Small molecules in heart interstitial fluid of adult mice

Interstitial fluid, the liquid bathing cells within an organ, was spun out of freshly excised, saline-washed pieces of heart through a fine nylon mesh at low speed. The hearts came from roughly 12-week-old C57BL/6J;129/SvJ hybrid mice. Polar metabolites in the fluid were measured by HILIC LC-MS. The work belongs to a kidney cancer metabolism project that used such fluids to gauge nutrient availability in organs.

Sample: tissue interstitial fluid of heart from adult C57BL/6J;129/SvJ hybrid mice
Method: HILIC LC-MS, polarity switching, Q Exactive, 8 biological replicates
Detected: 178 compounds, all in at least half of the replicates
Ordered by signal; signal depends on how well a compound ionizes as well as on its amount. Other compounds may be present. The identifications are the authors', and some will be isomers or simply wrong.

{"rank": 1, "name": "Creatine", "seen in": "8/8"}
{"rank": 2, "name": "Carnitine", "seen in": "8/8"}
{"rank": 3, "name": "CAR 2:0", "seen in": "8/8"}
{"rank": 4, "name": "Glutamine", "seen in": "8/8"}
{"rank": 5, "name": "Taurine", "seen in": "8/8"}
{"rank": 6, "name": "Lactic acid", "seen in": "8/8"}
{"rank": 7, "name": "Betaine", "seen in": "8/8"}
{"rank": 8, "name": "Choline", "seen in": "8/8"}
{"rank": 9, "name": "Malic acid", "seen in": "8/8"}
{"rank": 10, "name": "Nicotinamide", "seen in": "8/8"}
{"rank": 11, "name": "Hypoxanthine", "seen in": "8/8"}
{"rank": 12, "name": "Proline", "seen in": "8/8"}
{"rank": 13, "name": "Phosphocholine", "seen in": "8/8"}
{"rank": 14, "name": "CAR 3:0", "seen in": "8/8"}
{"rank": 15, "name": "Glutamic acid", "seen in": "8/8"}
{"rank": 16, "name": "Inosine", "seen in": "8/8"}
{"rank": 17, "name": "CAR 4:0;OH", "seen in": "8/8"}
{"rank": 18, "name": "Citric acid", "seen in": "8/8"}
{"rank": 19, "name": "Deoxycarnitine", "seen in": "8/8"}
{"rank": 20, "name": "Succinylcarnitine or Methylmalonylcarnitine", "seen in": "8/8"}
{"rank": 21, "name": "Citrulline", "seen in": "8/8"}
{"rank": 22, "name": "Histidine", "seen in": "8/8"}
{"rank": 23, "name": "Arginine", "seen in": "8/8"}
{"rank": 24, "name": "AMP", "seen in": "8/8"}
{"rank": 25, "name": "Adenine", "seen in": "8/8"}
{"rank": 26, "name": "Alanine", "seen in": "8/8"}
{"rank": 27, "name": "Aspartic acid", "seen in": "8/8"}
{"rank": 28, "name": "Methionine", "seen in": "8/8"}
{"rank": 29, "name": "Phenylalanine", "seen in": "8/8"}
{"rank": 30, "name": "CAR 4:0", "seen in": "8/8"}
{"rank": 31, "name": "Valine", "seen in": "8/8"}
{"rank": 32, "name": "Creatinine", "seen in": "8/8"}
{"rank": 33, "name": "Xanthine", "seen in": "8/8"}
{"rank": 34, "name": "Glutathione", "seen in": "8/8"}
{"rank": 35, "name": "IMP", "seen in": "8/8"}
{"rank": 36, "name": "Pantothenic acid", "seen in": "8/8"}
{"rank": 37, "name": "Glycerol 3-phosphate", "seen in": "8/8"}
{"rank": 38, "name": "Leucine", "seen in": "8/8"}
{"rank": 39, "name": "Pyroglutamic acid", "seen in": "8/8"}
{"rank": 40, "name": "Threonine", "seen in": "8/8"}
{"rank": 41, "name": "Tyrosine", "seen in": "8/8"}
{"rank": 42, "name": "N6,N6,N6-Trimethyllysine", "seen in": "8/8"}
{"rank": 43, "name": "Tryptophan", "seen in": "8/8"}
{"rank": 44, "name": "Pentose phosphate", "seen in": "8/8"}
{"rank": 45, "name": "Lysine", "seen in": "8/8"}
{"rank": 46, "name": "Cytidine", "seen in": "8/8"}
{"rank": 47, "name": "Fumaric acid", "seen in": "8/8"}
{"rank": 48, "name": "Isoleucine", "seen in": "8/8"}
{"rank": 49, "name": "CAR 3:0;DC", "seen in": "8/8"}
{"rank": 50, "name": "CAR 5:0;OH", "seen in": "8/8"}
{"rank": 51, "name": "CAR 18:1", "seen in": "8/8"}
{"rank": 52, "name": "CAR 16:0", "seen in": "8/8"}
{"rank": 53, "name": "Succinic acid", "seen in": "8/8"}
{"rank": 54, "name": "Glutathione disulfide", "seen in": "8/8"}
{"rank": 55, "name": "Adenylosuccinic acid", "seen in": "8/8"}
{"rank": 56, "name": "2-Phosphoglyceric acid or 3-Phosphoglyceric acid", "seen in": "8/8"}
{"rank": 57, "name": "Uridine", "seen in": "8/8"}
{"rank": 58, "name": "N2-Acetylornithine", "seen in": "8/8"}
{"rank": 59, "name": "Adenosine", "seen in": "8/8"}
{"rank": 60, "name": "Glycerophosphoglycerol", "seen in": "8/8"}
{"rank": 61, "name": "N-Acetylaspartic acid", "seen in": "8/8"}
{"rank": 62, "name": "CAR 18:2", "seen in": "8/8"}
{"rank": 63, "name": "Pipecolic acid", "seen in": "8/8"}
{"rank": 64, "name": "CAR 5:0", "seen in": "8/8"}
{"rank": 65, "name": "Uracil", "seen in": "8/8"}
{"rank": 66, "name": "beta-Alanine", "seen in": "8/8"}
{"rank": 67, "name": "Dimethylarginine", "seen in": "8/8"}
{"rank": 68, "name": "Uric acid", "seen in": "8/8"}
{"rank": 69, "name": "Asparagine", "seen in": "8/8"}
{"rank": 70, "name": "Serine", "seen in": "8/8"}
{"rank": 71, "name": "ADP", "seen in": "8/8"}
{"rank": 72, "name": "5'-Methylthioadenosine", "seen in": "8/8"}
{"rank": 73, "name": "Aconitic acid", "seen in": "8/8"}
{"rank": 74, "name": "Succinyladenosine", "seen in": "8/8"}
{"rank": 75, "name": "Carnosine", "seen in": "8/8"}
{"rank": 76, "name": "CAR 18:1;OH", "seen in": "8/8"}
{"rank": 77, "name": "CAR 18:0", "seen in": "8/8"}
{"rank": 78, "name": "CAR 16:1", "seen in": "8/8"}
{"rank": 79, "name": "Glucose", "seen in": "8/8"}
{"rank": 80, "name": "CAR 14:0", "seen in": "8/8"}
{"rank": 81, "name": "S-Adenosylhomocysteine", "seen in": "8/8"}
{"rank": 82, "name": "CAR 14:1", "seen in": "8/8"}
{"rank": 83, "name": "GMP", "seen in": "8/8"}
{"rank": 84, "name": "Phenol sulfate", "seen in": "8/8"}
{"rank": 85, "name": "CDP-choline", "seen in": "8/8"}
{"rank": 86, "name": "Phosphoenolpyruvic acid", "seen in": "8/8"}
{"rank": 87, "name": "Phosphoethanolamine", "seen in": "8/8"}
{"rank": 88, "name": "Indoxyl sulfate", "seen in": "8/8"}
{"rank": 89, "name": "CAR 16:0;OH", "seen in": "8/8"}
{"rank": 90, "name": "Anserine", "seen in": "8/8"}
{"rank": 91, "name": "Glycine", "seen in": "8/8"}
{"rank": 92, "name": "Hippuric acid", "seen in": "8/8"}
{"rank": 93, "name": "Ornithine", "seen in": "8/8"}
{"rank": 94, "name": "Ureidopropionic acid", "seen in": "8/8"}
{"rank": 95, "name": "4-Hydroxyphenyllactic acid", "seen in": "8/8"}
{"rank": 96, "name": "UDP-N-acetylglucosamine", "seen in": "8/8"}
{"rank": 97, "name": "N-Acetylserine", "seen in": "8/8"}
{"rank": 98, "name": "Guanosine", "seen in": "8/8"}
{"rank": 99, "name": "S-Adenosylmethionine", "seen in": "8/8"}
{"rank": 100, "name": "UDP-glucose", "seen in": "8/8"}
{"rank": 101, "name": "Argininosuccinic acid", "seen in": "8/8"}
{"rank": 102, "name": "XMP", "seen in": "8/8"}
{"rank": 103, "name": "2-Oxoglutaric acid", "seen in": "8/8"}
{"rank": 104, "name": "Aminoadipic acid", "seen in": "8/8"}
{"rank": 105, "name": "CAR 16:1;OH", "seen in": "8/8"}
{"rank": 106, "name": "CAR 16:2", "seen in": "8/8"}
{"rank": 107, "name": "Glycerophosphoethanolamine", "seen in": "8/8"}
{"rank": 108, "name": "CDP-ethanolamine", "seen in": "8/8"}
{"rank": 109, "name": "CAR 14:2", "seen in": "8/8"}
{"rank": 110, "name": "Hypotaurine", "seen in": "8/8"}
{"rank": 111, "name": "Dihydroxyacetone phosphate or Glyceraldehyde 3-phosphate", "seen in": "8/8"}
{"rank": 112, "name": "CAR 14:1;OH", "seen in": "8/8"}
{"rank": 113, "name": "4-Hydroxyproline", "seen in": "8/8"}
{"rank": 114, "name": "Pseudouridine", "seen in": "8/8"}
{"rank": 115, "name": "Orotidine", "seen in": "8/8"}
{"rank": 116, "name": "gamma-Glutamylproline", "seen in": "8/8"}
{"rank": 117, "name": "Glucose 6-phosphate", "seen in": "8/8"}
{"rank": 118, "name": "Fructose 6-phosphate", "seen in": "8/8"}
{"rank": 119, "name": "NAD+", "seen in": "8/8"}
{"rank": 120, "name": "N-Acetylhistidine", "seen in": "8/8"}
{"rank": 121, "name": "ATP", "seen in": "8/8"}
{"rank": 122, "name": "UMP", "seen in": "8/8"}
{"rank": 123, "name": "Indole-3-lactic acid", "seen in": "8/8"}
{"rank": 124, "name": "N-Acetylhexosamine phosphate", "seen in": "8/8"}
{"rank": 125, "name": "Sedoheptulose 7-phosphate", "seen in": "8/8"}
{"rank": 126, "name": "Homoarginine", "seen in": "8/8"}
{"rank": 127, "name": "Orotic acid", "seen in": "8/8"}
{"rank": 128, "name": "CAR 16:2;OH", "seen in": "8/8"}
{"rank": 129, "name": "3-Hydroxytrimethyllysine", "seen in": "8/8"}
{"rank": 130, "name": "Methionine sulfoxide", "seen in": "8/8"}
{"rank": 131, "name": "N-Acetylasparagine", "seen in": "8/8"}
{"rank": 132, "name": "N6-Acetyllysine", "seen in": "8/8"}
{"rank": 133, "name": "Homocitrulline", "seen in": "8/8"}
{"rank": 134, "name": "N-Acetylneuraminic acid", "seen in": "8/8"}
{"rank": 135, "name": "Nicotinamide riboside", "seen in": "8/8"}
{"rank": 136, "name": "Kynurenine", "seen in": "8/8"}
{"rank": 137, "name": "N-Acetylmethionine", "seen in": "8/8"}
{"rank": 138, "name": "Hexanoylglycine", "seen in": "8/8"}
{"rank": 139, "name": "NMN", "seen in": "8/8"}
{"rank": 140, "name": "gamma-Glutamylvaline", "seen in": "8/8"}
{"rank": 141, "name": "Xanthosine", "seen in": "8/8"}
{"rank": 142, "name": "Cysteinylglycine", "seen in": "8/8"}
{"rank": 143, "name": "GDP", "seen in": "8/8"}
{"rank": 144, "name": "Glycylglycine", "seen in": "8/8"}
{"rank": 145, "name": "N-Acetylarginine", "seen in": "8/8"}
{"rank": 146, "name": "GDP-glucose", "seen in": "8/8"}
{"rank": 147, "name": "Dihydroorotic acid", "seen in": "8/8"}
{"rank": 148, "name": "gamma-Glutamylcysteine", "seen in": "8/8"}
{"rank": 149, "name": "Hexosamine phosphate", "seen in": "8/8"}
{"rank": 150, "name": "N-Formylkynurenine", "seen in": "8/8"}
{"rank": 151, "name": "UDP", "seen in": "8/8"}
{"rank": 152, "name": "Indole-3-pyruvic acid", "seen in": "8/8"}
{"rank": 153, "name": "GDP-fucose", "seen in": "8/8"}
{"rank": 154, "name": "FAD", "seen in": "8/8"}
{"rank": 155, "name": "N-Acetylphenylalanine", "seen in": "8/8"}
{"rank": 156, "name": "NADH", "seen in": "8/8"}
{"rank": 157, "name": "Glycerophosphoinositol", "seen in": "8/8"}
{"rank": 158, "name": "Cyclic ADP-ribose", "seen in": "8/8"}
{"rank": 159, "name": "gamma-Glutamylglutamic acid", "seen in": "8/8"}
{"rank": 160, "name": "NADP+", "seen in": "8/8"}
{"rank": 161, "name": "gamma-Glutamylphenylalanine", "seen in": "8/8"}
{"rank": 162, "name": "CMP", "seen in": "8/8"}
{"rank": 163, "name": "epsilon-(gamma-Glutamyl)lysine", "seen in": "8/8"}
{"rank": 164, "name": "gamma-Glutamylglycine", "seen in": "8/8"}
{"rank": 165, "name": "N-Acetylaspartylglutamic acid", "seen in": "8/8"}
{"rank": 166, "name": "S-(2-Succinyl)cysteine", "seen in": "8/8"}
{"rank": 167, "name": "Guanine", "seen in": "8/8"}
{"rank": 168, "name": "N-Carbamoylaspartic acid", "seen in": "8/8"}
{"rank": 169, "name": "Homocysteine", "seen in": "8/8"}
{"rank": 170, "name": "gamma-Glutamylglutamine", "seen in": "8/8"}
{"rank": 171, "name": "ADP-ribose", "seen in": "8/8"}
{"rank": 172, "name": "Kynurenic acid", "seen in": "8/8"}
{"rank": 173, "name": "cAMP", "seen in": "8/8"}
{"rank": 174, "name": "Cysteinylglycine disulfide", "seen in": "8/8"}
{"rank": 175, "name": "Hexanoylglutamine", "seen in": "8/8"}
{"rank": 176, "name": "AICAR", "seen in": "8/8"}
{"rank": 177, "name": "S-Succinylglutathione", "seen in": "8/8"}
{"rank": 178, "name": "beta-Citrylglutamic acid", "seen in": "7/8"}

Nucleotides such as AMP and IMP are also present. Fluid obtained by centrifugation can carry some blood and some contents released from damaged cells.